# NCU01183 (GTP-binding protein 1), Neurospora crassa [Q1K853]

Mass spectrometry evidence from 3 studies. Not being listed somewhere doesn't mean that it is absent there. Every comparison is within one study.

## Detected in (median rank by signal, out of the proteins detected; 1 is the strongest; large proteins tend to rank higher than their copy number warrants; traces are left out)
• cultured cells [no. 890 of 3200 (2 studies, 700 to 1100)]
• mycelium [no. 1000 of 3600 (1 study)]
• conidia [no. 1200 of 3600 (1 study)]